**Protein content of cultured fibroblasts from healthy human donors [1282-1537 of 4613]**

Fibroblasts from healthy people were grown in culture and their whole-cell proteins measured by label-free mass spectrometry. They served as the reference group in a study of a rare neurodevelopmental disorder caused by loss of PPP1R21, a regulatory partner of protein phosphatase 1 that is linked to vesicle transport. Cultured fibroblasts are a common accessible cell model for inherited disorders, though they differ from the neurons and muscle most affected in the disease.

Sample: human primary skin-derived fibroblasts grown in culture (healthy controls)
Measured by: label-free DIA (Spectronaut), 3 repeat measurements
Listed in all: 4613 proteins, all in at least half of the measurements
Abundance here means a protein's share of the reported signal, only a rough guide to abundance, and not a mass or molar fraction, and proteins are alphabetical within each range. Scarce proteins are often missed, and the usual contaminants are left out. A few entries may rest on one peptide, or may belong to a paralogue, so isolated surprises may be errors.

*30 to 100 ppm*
ABCF1 (ATP-binding cassette sub-family F member 1)
ABCF2 (ATP-binding cassette sub-family F member 2)
ABHD14B (Putative protein-lysine deacylase ABHD14B)
ACADM (Medium-chain specific acyl-CoA dehydrogenase, mitochondrial)
ACOT1 (Acyl-coenzyme A thioesterase 1)
ACP1 (Low molecular weight phosphotyrosine protein phosphatase)
ACSL3 (Fatty acid CoA ligase Acsl3)
ADD3 (Gamma-adducin)
ADISSP (Adipose-secreted signaling protein)
AGK (Acylglycerol kinase, mitochondrial)
AGPS (Alkyldihydroxyacetonephosphate synthase, peroxisomal)
AKR7A2 (Aflatoxin B1 aldehyde reductase member 2)
ALDH16A1 (Aldehyde dehydrogenase family 16 member A1)
ALG2 (Alpha-1,3/1,6-mannosyltransferase ALG2)
ANO10 (Anoctamin-10)
ANXA13 (Annexin A13)
AP3D1 (AP-3 complex subunit delta-1)
AP3M1 (AP-3 complex subunit mu-1)
APEH (Acylamino-acid-releasing enzyme)
ARL8B (ADP-ribosylation factor-like protein 8B)
ARSB (Arylsulfatase B)
ASAH1 (Acid ceramidase)
ATP2B1 (Plasma membrane calcium-transporting ATPase 1)
ATP5MJ (ATP synthase F(0) complex subunit j, mitochondrial)
ATP6V1B2 (V-type proton ATPase subunit B, brain isoform)
ATP6V1E1 (V-type proton ATPase subunit E 1)
B2M (Beta-2-microglobulin)
BAG3 (BAG family molecular chaperone regulator 3)
BANF1 (Barrier-to-autointegration factor)
BBS2 (BBSome complex member BBS2)
BLMH (Bleomycin hydrolase)
BLVRA (Biliverdin reductase A)
BST1 (ADP-ribosyl cyclase/cyclic ADP-ribose hydrolase 2)
BTF3 (Transcription factor BTF3)
CACYBP (Calcyclin-binding protein)
CCDC6 (Coiled-coil domain-containing protein 6)
CCN2 (CCN family member 2)
CD9 (CD9 antigen)
CHMP1A (Charged multivesicular body protein 1a)
CHMP6 (Charged multivesicular body protein 6)
CLIP1 (CAP-Gly domain-containing linker protein 1)
CLNS1A (Methylosome subunit pICln)
CNN1 (Calponin-1)
CNP (2',3'-cyclic-nucleotide 3'-phosphodiesterase)
COL16A1 (Collagen alpha-1(XVI) chain)
COL5A1 (Collagen alpha-1(V) chain)
COPS7A (COP9 signalosome complex subunit 7a)
COX17 (Cytochrome c oxidase copper chaperone)
CPOX (Oxygen-dependent coproporphyrinogen-III oxidase, mitochondrial)
CPSF6 (Cleavage and polyadenylation specificity factor subunit 6)
CSNK2A2 (Casein kinase II subunit alpha')
CSPG4 (Chondroitin sulfate proteoglycan 4)
CTBP1 (C-terminal-binding protein 1)
CUTA (Protein CutA)
CYB5A (Cytochrome b5)
DCN (Decorin)
DDX39B (Spliceosome RNA helicase DDX39B)
DERL2 (Derlin-2)
DKC1 (H/ACA ribonucleoprotein complex subunit DKC1)
DNAH8 (Dynein axonemal heavy chain 8)
DNAJB1 (DnaJ homolog subfamily B member 1)
DNAJC10 (DnaJ homolog subfamily C member 10)
DNAJC3 (DnaJ homolog subfamily C member 3)
DNM2 (Dynamin-2)
DPP3 (Dipeptidyl peptidase 3)
DPP7 (Dipeptidyl peptidase 2)
DRG2 (Developmentally-regulated GTP-binding protein 2)
DTD1 (D-aminoacyl-tRNA deacylase 1)
DTYMK (Thymidylate kinase)
EFNB1 (Ephrin-B1)
EI24 (Etoposide-induced protein 2.4 homolog)
EIF3D (Eukaryotic translation initiation factor 3 subunit D)
EIF3F (Eukaryotic translation initiation factor 3 subunit F)
EIF3G (Eukaryotic translation initiation factor 3 subunit G)
EIF3J (Eukaryotic translation initiation factor 3 subunit J)
ELOB (Elongin-B)
EMC3 (ER membrane protein complex subunit 3)
EPB41L3 (Band 4.1-like protein 3)
ERI3 (ERI1 exoribonuclease 3)
FAH (Fumarylacetoacetase)
FAM114A1 (Protein NOXP20)
FAM136A (Protein FAM136A)
FAM3C (Protein FAM3C)
FARSA (Phenylalanine--tRNA ligase alpha subunit)
FDXR (NADPH:adrenodoxin oxidoreductase, mitochondrial)
FHL3 (Four and a half LIM domains protein 3)
FIS1 (Mitochondrial fission 1 protein)
FKBP4 (Peptidyl-prolyl cis-trans isomerase FKBP4)
FTH1 (Ferritin heavy chain)
G3BP1 (Ras GTPase-activating protein-binding protein 1)
GALK1 (Galactokinase)
GCLM (Glutamate--cysteine ligase regulatory subunit)
GLRX (Glutaredoxin-1)
GLT8D1 (Glycosyltransferase 8 domain-containing protein 1)
GNL3 (Guanine nucleotide-binding protein-like 3)
GOLT1B (Vesicle transport protein GOT1B)
GOPC (Golgi-associated PDZ and coiled-coil motif-containing protein)
GRPEL1 (GrpE protein homolog 1, mitochondrial)
H1-1 (Histone H1.1)
H1-10 (Histone H1.10)
H6PD (GDH/6PGL endoplasmic bifunctional protein)
HCFC1 (Host cell factor 1)
HEBP1 (Heme-binding protein 1)
HERC4 (Probable E3 ubiquitin-protein ligase HERC4)
HNRNPUL1 (Heterogeneous nuclear ribonucleoprotein U-like protein 1)
HRAS (GTPase HRas)
HSD17B12 (Very-long-chain 3-oxoacyl-CoA reductase)
IER3IP1 (Immediate early response 3-interacting protein 1)
ITGA6 (Integrin alpha-6)
ITGB5 (Integrin beta-5)
JAM3 (Junctional adhesion molecule C)
LAMTOR2 (Ragulator complex protein LAMTOR2)
LETM1 (Mitochondrial proton/calcium exchanger protein)
LRRC47 (Leucine-rich repeat-containing protein 47)
LSM12 (Protein LSM12)
MAGEB2 (Melanoma-associated antigen B2)
MAGED2 (Melanoma-associated antigen D2)
MAP2K2 (Dual specificity mitogen-activated protein kinase kinase 2)
MCM3 (DNA replication licensing factor MCM3)
MCM5 (DNA replication licensing factor MCM5)
MCRIP1 (Mapk-regulated corepressor-interacting protein 1)
MEAK7 (MTOR-associated protein MEAK7)
MME (Neprilysin)
MOXD1 (DBH-like monooxygenase protein 1)
MPRIP (Myosin phosphatase Rho-interacting protein)
MRPL10 (Large ribosomal subunit protein uL10m)
MRPL12 (Large ribosomal subunit protein bL12m)
MT-CYB (Cytochrome b)
MXRA5 (Matrix-remodeling-associated protein 5)
MYBBP1A (Myb-binding protein 1A)
NAA15 (N-alpha-acetyltransferase 15, NatA auxiliary subunit)
NAA50 (N-alpha-acetyltransferase 50)
NAGA (Alpha-N-acetylgalactosaminidase)
NDUFA10 (NADH dehydrogenase [ubiquinone] 1 alpha subcomplex subunit 10, mitochondrial)
NDUFB3 (NADH dehydrogenase [ubiquinone] 1 beta subcomplex subunit 3)
NDUFC2 (NADH dehydrogenase [ubiquinone] 1 subunit C2)
NDUFS2 (NADH dehydrogenase [ubiquinone] iron-sulfur protein 2, mitochondrial)
NDUFS3 (NADH dehydrogenase [ubiquinone] iron-sulfur protein 3, mitochondrial)
NDUFS4 (NADH dehydrogenase [ubiquinone] iron-sulfur protein 4, mitochondrial)
NDUFS5 (NADH dehydrogenase [ubiquinone] iron-sulfur protein 5)
NDUFS8 (NADH dehydrogenase [ubiquinone] iron-sulfur protein 8, mitochondrial)
NIFK (MKI67 FHA domain-interacting nucleolar phosphoprotein)
NIPSNAP2 (Protein NipSnap homolog 2)
NIPSNAP3A (Protein NipSnap homolog 3A)
NRAS (GTPase NRas)
NRP1 (Neuropilin-1)
NSDHL (Sterol-4-alpha-carboxylate 3-dehydrogenase, decarboxylating)
NUCB2 (Nucleobindin-2)
NUMA1 (Nuclear mitotic apparatus protein 1)
NUP98 (Nuclear pore complex protein Nup98-Nup96)
OSTF1 (Osteoclast-stimulating factor 1)
PAK2 (Serine/threonine-protein kinase PAK 2)
PARP1 (Poly [ADP-ribose] polymerase 1)
PCYT1A (Choline-phosphate cytidylyltransferase A)
PDCD6 (Programmed cell death protein 6)
PDGFRA (Platelet-derived growth factor receptor alpha)
PDHB (Pyruvate dehydrogenase E1 component subunit beta, mitochondrial)
PFDN6 (Prefoldin subunit 6)
PHF5A (PHD finger-like domain-containing protein 5A)
PI16 (Peptidase inhibitor 16)
PI4KA (Phosphatidylinositol 4-kinase alpha)
PLAA (Phospholipase A-2-activating protein)
PLOD2 (Procollagen-lysine,2-oxoglutarate 5-dioxygenase 2)
PMPCB (Mitochondrial-processing peptidase subunit beta)
POGLUT3 (Protein O-glucosyltransferase 3)
PON2 (Serum paraoxonase/arylesterase 2)
PPA2 (Inorganic pyrophosphatase 2, mitochondrial)
PPIF (Peptidyl-prolyl cis-trans isomerase F, mitochondrial)
PPP1R18 (Phostensin)
PPP2R2A (Serine/threonine-protein phosphatase 2A 55 kDa regulatory subunit B alpha isoform)
PPP2R5D (Serine/threonine-protein phosphatase 2A 56 kDa regulatory subunit delta isoform)
PRCP (Lysosomal Pro-X carboxypeptidase)
PRNP (Major prion protein)
PROCR (Endothelial protein C receptor)
PSMD7 (26S proteasome non-ATPase regulatory subunit 7)
PTBP2 (Polypyrimidine tract-binding protein 2)
PTGES3 (Prostaglandin E synthase 3)
PTPA (Serine/threonine-protein phosphatase 2A activator)
QKI (KH domain-containing RNA-binding protein QKI)
RAB10 (Ras-related protein Rab-10)
RAB3GAP2 (Rab3 GTPase-activating protein non-catalytic subunit)
RAB6A (Ras-related protein Rab-6A)
RBBP7 (Histone-binding protein RBBP7)
RBM12 (RNA-binding protein 12)
RBM14 (RNA-binding protein 14)
RBM3 (RNA-binding protein 3)
RBM39 (RNA-binding protein 39)
RCC1 (Regulator of chromosome condensation)
RCC2 (Protein RCC2)
RDH10 (Retinol dehydrogenase 10)
RHOC (Rho-related GTP-binding protein RhoC)
RMDN1 (Regulator of microtubule dynamics protein 1)
RNPS1 (RNA-binding protein with serine-rich domain 1)
ROCK2 (Rho-associated protein kinase 2)
RPS17 (Small ribosomal subunit protein eS17)
RPS29 (Small ribosomal subunit protein uS14)
SACM1L (Phosphatidylinositol-3-phosphatase SAC1)
SAE1 (SUMO-activating enzyme subunit 1)
SCAMP2 (Secretory carrier-associated membrane protein 2)
SCRN1 (Secernin-1)
SDHC (Succinate dehydrogenase cytochrome b560 subunit, mitochondrial)
SEC23IP (SEC23-interacting protein)
SELENOH (Selenoprotein H)
SF3A2 (Splicing factor 3A subunit 2)
SF3B6 (Splicing factor 3B subunit 6)
SFXN3 (Sideroflexin-3)
SIGMAR1 (Sigma non-opioid intracellular receptor 1)
SKP1 (S-phase kinase-associated protein 1)
SLC25A4 (ADP/ATP translocase 1)
SLC31A1 (High affinity copper uptake protein 1)
SLC44A1 (Choline transporter-like protein 1)
SLC44A2 (Choline transporter-like protein 2)
SLC7A5 (Large neutral amino acids transporter small subunit 1)
SMAD4 (Mothers against decapentaplegic homolog 4)
SMPD1 (Sphingomyelin phosphodiesterase)
SNRNP40 (U5 small nuclear ribonucleoprotein 40 kDa protein)
SNRPA1 (U2 small nuclear ribonucleoprotein A')
SNX17 (Sorting nexin-17)
SOD1 (Superoxide dismutase [Cu-Zn])
SPAG9 (C-Jun-amino-terminal kinase-interacting protein 4)
SPTLC1 (Serine palmitoyltransferase 1)
SRP54 (Signal recognition particle subunit SRP54)
SRPRA (Signal recognition particle receptor subunit alpha)
SRSF10 (Serine/arginine-rich splicing factor 10)
STAU2 (Double-stranded RNA-binding protein Staufen homolog 2)
STX12 (Syntaxin-12)
STXBP1 (Syntaxin-binding protein 1)
SUCLG2 (Succinate--CoA ligase [GDP-forming] subunit beta, mitochondrial)
TCEA1 (Transcription elongation factor A protein 1)
TCERG1 (Transcription elongation regulator 1)
TGFB1I1 (Transforming growth factor beta-1-induced transcript 1 protein)
TM9SF3 (Transmembrane 9 superfamily member 3)
TMEM214 (Transmembrane protein 214)
TPM2 (Tropomyosin beta chain)
TPP1 (Tripeptidyl-peptidase 1)
TPR (Nucleoprotein TPR)
TRAPPC3 (Trafficking protein particle complex subunit 3)
TSN (Translin)
TSSC4 (U5 small nuclear ribonucleoprotein TSSC4)
TUBAL3 (Tubulin alpha chain-like 3)
TUBB6 (Tubulin beta-6 chain)
TUSC3 (Dolichyl-diphosphooligosaccharide--protein glycosyltransferase subunit TUSC3)
TXLNA (Alpha-taxilin)
U2SURP (U2 snRNP-associated SURP motif-containing protein)
UBA6 (Ubiquitin-like modifier-activating enzyme 6)
UBAP2L (Ubiquitin-associated protein 2-like)
UBL5 (Ubiquitin-like protein 5)
UBTF (Nucleolar transcription factor 1)
UBXN4 (UBX domain-containing protein 4)
UQCR10 (Cytochrome b-c1 complex subunit 9)
UQCRQ (Cytochrome b-c1 complex subunit 8)
USP48 (Ubiquitin carboxyl-terminal hydrolase 48)
VKORC1L1 (Vitamin K epoxide reductase complex subunit 1-like protein 1)
WDR77 (Methylosome protein WDR77)
XPO1 (Exportin-1)
YKT6 (Synaptobrevin homolog YKT6)